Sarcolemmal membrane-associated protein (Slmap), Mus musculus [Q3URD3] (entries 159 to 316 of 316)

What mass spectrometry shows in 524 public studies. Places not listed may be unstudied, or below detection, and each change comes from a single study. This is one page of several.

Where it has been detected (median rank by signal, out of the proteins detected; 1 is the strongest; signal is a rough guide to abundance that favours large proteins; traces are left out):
cortical neurons	no. 3000 of 6000 (5 studies, 1200 to 4700)
blood progenitor cells	no. 3600 of 8300 (1 study)
blood basophils	no. 2400 of 3700 (1 study)
embryonic stem cells	no. 3200 of 6400 (10 studies, middle half 2700 to 3500)
splenic red pulp macrophages	no. 3200 of 6400 (1 study)
cerebellum	no. 3200 of 6600 (5 studies, 2200 to 4800)
pancreatic cancer cells	no. 3300 of 7100 (1 study)
kidney tubules	no. 3100 of 6100 (2 studies, 3000 to 3200)
pancreatic cancer organoids	no. 2900 of 5100 (1 study)
liver-recruited macrophages	no. 2700 of 4600 (1 study)
naive CD4+ T cells	no. 2600 of 4200 (2 studies, 2500 to 2700)
KP-1 cells	no. 2400 of 3600 (1 study)
nucleus accumbens	no. 3000 of 5400 (1 study)
dentate gyrus granule cell layer	no. 2500 of 3700 (1 study)
lung tumor	no. 3100 of 5500 (1 study)
hippocampal neurons	no. 3600 of 7300 (2 studies, 3100 to 4100)
cultured microglia	no. 3500 of 7000 (1 study)
primary neurons	no. 4000 of 9200 (1 study)
CD8+ T cells	no. 3500 of 6800 (8 studies, middle half 2600 to 4000)
macrophages	no. 3200 of 5500 (2 studies, 2900 to 3400)
skin fibroblasts	no. 3100 of 5400 (1 study)
T-cell blasts	no. 2800 of 4100 (1 study)
LM3 cells	no. 3300 of 5800 (1 study)
mammary xenograft tumor (Homo sapiens with Mus musculus)	no. 4000 of 8100 (1 study)
activated splenocytes	no. 3100 of 5000 (1 study)
spleen B cells	no. 3400 of 5900 (2 studies, 3400 to 3500)
blastocyst	no. 3200 of 5200 (2 studies, 2500 to 3900)
spinal cord stem cell cultures	no. 3900 of 7700 (1 study)
astrocytes	no. 3700 of 6800 (2 studies, 2200 to 5200)
MH22a cells	no. 3600 of 6300 (1 study)
pancreas	no. 3900 of 7400 (2 studies, 3200 to 4500)
calvarial osteoblasts	no. 3200 of 4800 (1 study)
subcutaneous white adipose tissue	no. 3600 of 6100 (3 studies, 2500 to 3700)
MEF cells	no. 3300 of 5100 (1 study)
cortical astrocytes	no. 3700 of 6500 (1 study)
femur	no. 3700 of 6200 (1 study)
BV-2 cells	no. 3700 of 6200 (3 studies, 3100 to 4700)
MutuDC cells	no. 3800 of 6400 (1 study)
preosteoclasts	no. 3600 of 5600 (1 study)
CGR8 cells	no. 3700 of 6000 (1 study)
bEnd.3 cells	no. 3600 of 5600 (1 study)
NSC-34 cells	no. 3900 of 6300 (1 study)
pluripotent stem cells	no. 4100 of 7000 (1 study)
Ba/F3 cells	no. 3700 of 5700 (1 study)
posterior presomitic mesoderm	no. 4300 of 7400 (1 study)
pelvis	no. 3900 of 6100 (1 study)
AML cells	no. 3800 of 5600 (1 study)
activated B cells	no. 4500 of 7800 (2 studies, 4100 to 4900)
mIMCD3 cells	no. 3800 of 5500 (1 study)
forearm bone	no. 4200 of 6400 (1 study)
Hepa 1-6 cells	no. 4700 of 7800 (1 study)
hematopoietic progenitor cells	no. 4400 of 6600 (1 study)
anterior presomitic mesoderm	no. 4700 of 7500 (1 study)
somites	no. 4900 of 7500 (1 study)
IMG microglial cells	no. 5000 of 7700 (2 studies, 4900 to 5000)
T cells	no. 5000 of 7400 (1 study)

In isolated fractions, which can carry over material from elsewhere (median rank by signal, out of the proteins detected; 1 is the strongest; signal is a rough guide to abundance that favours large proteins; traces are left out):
urinary bladder, integral membranes	no. 35 of 1800 (1 study)
intestine, integral membranes	no. 130 of 1900 (1 study)
retina, membranes	no. 290 of 2600 (2 studies, 290 to 300)
heart, integral membranes	no. 190 of 1100 (1 study)
prostate dorsolateral lobe, extracellular matrix	no. 230 of 1200 (1 study)
heart, membranes	no. 440 of 3800 (2 studies, 340 to 540)
heart, mitochondria	no. 330 of 1600 (4 studies, 260 to 500)
spleen, integral membranes	no. 410 of 2200 (1 study)
testis, 80S ribosomes	no. 350 of 1400 (1 study)
heart left ventricle, soluble fraction	no. 630 of 3800 (1 study)
mesothelial cells, cytosol	no. 660 of 4200 (1 study)
lung, integral membranes	no. 530 of 2200 (1 study)
cerebral cortex, synaptosomes	no. 830 of 4800 (1 study)
hippocampus, autophagic vesicles	no. 510 of 1800 (1 study)
cerebral cortex, synaptoneurosomes	no. 1200 of 8600 (1 study)
lung, nuclear extract	no. 1300 of 7400 (1 study)
brain, membranes	no. 980 of 4300 (2 studies, 970 to 1000)
retina outer nuclear layer, outer nuclear layer	no. 890 of 3200 (1 study)
liver, nuclear extract	no. 1400 of 6500 (1 study)
bone marrow, membranes	no. 1700 of 8900 (1 study)
hippocampus, synaptosomes	no. 1700 of 6400 (2 studies, 910 to 2400)
kidney, nuclear extract	no. 1800 of 7200 (1 study)
liver, cytoplasm	no. 1900 of 6600 (1 study)
brain microvessels, microvascular fragments	no. 2500 of 9100 (1 study)
embryonic stem cells, chromatin	no. 2400 of 7900 (1 study)

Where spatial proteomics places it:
endoplasmic reticulum and golgi apparatus	E14TG2a cells

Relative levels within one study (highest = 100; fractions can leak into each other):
mesangial cells 100, glomerular endothelial cells 42, podocytes 12
intestinal smooth muscle 100, intestinal crypt (Paneth cell-enriched) 9, intestinal villus 3
muscle-tendon junction 100, skeletal muscle 95, tendon 25
microglia 100, cultured microglia 38, BV-2 cells 18
stomach 100, large intestine 64, heart 47, small intestine 36, down to bone marrow 8
paw skin 100, sciatic nerve 28, dorsal root ganglion 25, dorsal spinal cord 25
fractions of 4T1 cells: 2800 g pellet 100, large extracellular vesicles 29, motile vesicles 17, blebbisomes 16, down to small extracellular vesicles 11

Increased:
B cells purified from lymph nodes of adult C57BL/6 mice | anti-CD40 + IL-4 (40 h) vs naive | 1.5x (n=3)
B cells purified from lymph nodes of adult C57BL/6 mice | anti-IgM + anti-CD40 + IL-4 (40 h) vs naive | 1.5x (n=3)
colon of adult C57BL/6 mice | DSS-induced colitis vs healthy control | 1.6x (n=2)
decellularized extracellular matrix of colon from mice | DSS colitis day 38 vs healthy | 3x (n=5)
EpCAM+ colonic epithelial cells sorted from distal colon of C57BL/6 mice | CRM12 C. rodentium-attached cells (6 dpi) vs uninfected | 1.4x (n=3)
mouse embryonic fibroblasts and early iPSC colonies during reprogramming with Yamanaka factors | CYLD-deficient vs wild-type, day 3 of reprogramming | 1.5x (n=3)
hearts of 26-day-old Bud23 fl/fl mice | Bud23 knockout (Mck-Cre) vs Cre-negative littermate control | 1.9x (n=3)
ultrapure mitochondria isolated from hearts of 17-week-old mice | Ssbp1 knockout vs control | 1.8x (n=5)
heart tissue of mice | heterozygous Chchd10 mutant knock-in vs wild type | 1.7x (n=4)
mitochondria isolated from hearts of adult mice | TAC-induced heart failure vs sham | 3x (n=5)
Percoll-purified mitochondria from hearts of mice | Polrmt knockout vs control | 1.5x (n=9)
Percoll-purified mitochondria from hearts of mice | Tfam knockout vs control | 1.8x (n=2)
Percoll-purified mitochondria from hearts of mice | Twnk knockout vs control | 2x (n=3)
heart tissue of mice | Barth syndrome model vs wild type, both given solvent | 2.5x (n=3)
hearts of mice | AAV wild-type Rbm20 vs PBS, in wild-type mice | 1.6x (n=4)
hearts of mice | Rbm20-R636Q homozygous (DCM) vs wild type, both given PBS | 1.8x (n=4)
hearts of adult C57BL/6J mice | Alpk3 W1538X mutant (control AAV9) vs wild type | 1.6x (n=5)
NP-40 soluble fraction of left ventricles of 14-17 week old mice | Rbm20 knockout vs wild type | 1.8x (n=4)
neutrophils differentiated from mouse Hoxb8 cells for 4 days vs mouse Hoxb8 cell-derived progenitors, before differentiation | day 4 neutrophils vs day 0 progenitors, control cells | 2.6x (n=3)
left ventricle of old male C57BL/6JArc mice | polypharmacy vs control, old males | 1.7x (n=7)
liver of BALB/c nude mice | SEKI melanoma xenograft cachexia vs tumour-free controls, females | 1.4x (n=2)
liver of BALB/c nude mice | SEKI melanoma xenograft cachexia vs tumour-free controls, males | 1.6x (n=2)
mouse embryonic fibroblast (MEF) cells | osmotic stress (sucrose 450 mosm/L, 24 h) vs control medium, both mock transfected | 1.6x (n=5)
oocyte-like cells (mini-oocytes) induced in culture from mouse embryonic stem cells vs fully grown oocytes collected from ovaries of mice | 8F mini-oocytes (day 21) vs in vivo fully grown oocytes | 1.8x (n=3)
laser-microdissected type I fibers of soleus and tibialis anterior muscle from mice | homozygous R349P desmin knock-in vs wild type, type I fibers | 1.8x (n=3)
sorted male germ cells from mouse testis | zygotene vs leptotene spermatocytes | 1.6x (n=3)

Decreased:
secreted proteins in concentrated culture supernatant of mouse 9091 pancreatic cancer cells | trametinib plus nintedanib (7 days) vs untreated | quantified only in 9091 control (n=3)
aorta arch of adult male Ldlr-/- mice | high-fat diet vs normal chow diet | 1.6x (n=5)
aorta segments of adult male Apoe-/- mice | angiotensin II infusion vs saline | 1.7x (n=48)
aorta segments of adult male Ldlr-/- mice | angiotensin II infusion vs saline | 2x (n=48)
aorta of Ldlr-deficient mice | high-fat diet vs regular chow diet, 6 months | 2.3x (n=4)
whole aorta of Srf-floxed mice treated with tamoxifen | smooth muscle Srf knockout vs Cre-negative control | 1.7x (n=6)
aortic arch of 10-week-old mice (formalin-fixed, paraffin-embedded) | LmnaG609G/G609G progeria (Mmp13+/+) vs wild type | 1.7x (n=5)
membrane fraction of bone marrow cells from INR leukemic mice co-cultured with bone marrow endothelial cells | Compound 27 Elovl1 inhibitor (7 days) vs vehicle | 1.9x (n=3)
immortalized mouse embryonic fibroblasts | Clpp knockout vs control, both with non-targeting siRNA | quantified only in control (n=3)
immortalized mouse embryonic fibroblasts | Lonp1 siRNA knockdown (48 h) vs non-targeting siRNA | quantified only in control (n=3)
immortalized mouse embryonic fibroblasts | Clpp knockout plus Lonp1 knockdown vs control | quantified only in control (n=3)
liver of C57BL/6N-background mice | Apc/Smad4 intestinal cancer cachexia vs wild-type littermates, females | 2.1x (n=2)
liver of C57BL/6N-background mice | Apc/Smad4 intestinal cancer cachexia vs wild-type littermates, males | 1.7x (n=2)
livers of adult female mice after 24 h fasting | hepatocyte Tsc1 knockout with RagA GTP vs wild type | 1.4x (n=4)
CD11b-positive microglia isolated from cerebrum of mice | APP NL-G-F knock-in vs wild type, 6 months old | 1.6x (n=3)
CD11b-positive microglia isolated from cerebrum of mice | APP NL-G-F knock-in vs wild type, 12 months old | 2x (n=3)
primary hepatocytes isolated from liver of adult male C57BL/6NTac mice and 2D-cultured vs liver of adult male C57BL/6NTac mice | 24 h 2D culture of primary hepatocytes vs whole liver | 3.2x (n=8)
superior mesenteric artery of 14-week-old mice | smooth muscle-specific LRP1 knockout vs wild type | 1.9x (n=4)

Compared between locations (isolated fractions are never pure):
Mus musculus | brain capillary fraction vs whole brain lysate | 2.4x higher (n=4)
Mus musculus synaptic membranes | cerebellum vs hippocampus, males | 2.1x lower (n=4)
Mus musculus | cerebellum vs frontal cortex | 1.6x lower (n=8)
Mus musculus | cTECs vs mTECs | 1.3x higher (n=3)
laser-capture microdissected regions of mouse small intestine | crypt region (Paneth cell-enriched) vs villi | 2.7x higher (n=3)
laser-capture microdissected regions of mouse small intestine | crypt region (Paneth cell-enriched) vs smooth muscle | 11x lower (n=3)
Mus musculus | kidney vs brain | 1.3x lower (n=2)
Mus musculus | mesangial cells vs endothelial cells | 2.2x higher (n=5)
Mus musculus | sorted mast cells vs total peritoneal exudate cells | 2.7x higher (n=6)
Mus musculus | podocytes vs endothelial cells | 3.4x lower (n=5)
Mus musculus | outer nuclear layer vs photoreceptor segments, in control mice | 1.8x higher (n=6)
Mus musculus | epithelial cell-enriched fraction vs whole jejunum tissue | 3.5x lower (n=9)
soleus muscle of mice, dissected into parts | tendon vs central muscle | 3.9x lower (n=4)
soleus muscle of mice, dissected into parts | tendon vs muscle-tendon junction | 4.2x lower (n=4)

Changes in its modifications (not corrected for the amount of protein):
S148 phosphorylation (Q3URD3): 3T3-L1 adipocytes differentiated in culture from fibroblasts | BCNU and auranofin (2 h) vs untreated, both stimulated with insulin | 3.1x higher (n=4)
S148 phosphorylation (Q3URD3): 3T3-L1 adipocytes differentiated in culture from fibroblasts | insulin stimulation vs no insulin, both untreated | quantified only in control insulin (n=4)
S148 phosphorylation (Q3URD3): mouse 3T3-L1 adipocytes differentiated in culture | insulin (100 nM, 10 min) vs no insulin, in control cells | 7.7x higher (n=6)
S148 phosphorylation (Q3URD3): mouse 3T3-L1 adipocytes differentiated in culture | insulin (100 nM, 10 min) vs no insulin, in dexamethasone-treated cells | 6x higher (n=4)
S148 phosphorylation (Q3URD3): mouse 3T3-L1 adipocytes differentiated in culture | insulin (100 nM, 10 min) vs no insulin, in TNF-treated cells | 3.3x higher (n=4)
S148 phosphorylation (Q3URD3): mouse 3T3-L1 adipocytes differentiated in culture | insulin (100 nM, 10 min) vs no insulin, in MPQ-treated cells | 7.5x higher (n=4); this study has 4 more such comparisons
S148 phosphorylation (Q3URD3): ULK1/ULK2 double knockout mouse embryonic fibroblasts | HBSS starvation (1 h) vs fed DMEM, in ULK1-re-expressing cells | 2.8x lower (n=5)
S148 phosphorylation (Q3URD3): Erk1-knockout, Erk2-null mouse embryonic stem cells expressing analogue-sensitive Erk2 Q103A and inducible cRAF-ErT2 | 4OHT induction of cRAF-ErT2 (2 h) vs non-induced, both with DMSO | 3.6x higher (n=3)
S148 phosphorylation (Q3URD3): Erk1-knockout, Erk2-null mouse embryonic stem cells expressing analogue-sensitive Erk2 Q103A and inducible cRAF-ErT2 | 1-NM-PP1 vs DMSO pretreatment, both with 4OHT induction | 2.5x lower (n=3)
S469 phosphorylation (Q3URD3): mouse Ba/F3 pro-B cells expressing JAK2 | JAK2 V617F vs wild-type JAK2, both untreated | quantified only in V617F untreated (n=4)
S469 phosphorylation (Q3URD3): mouse NIH3T3 cell clones stably expressing human Erk1 | day 3 vs day 1 after plating, wild-type Erk1 | 4.1x lower (n=3)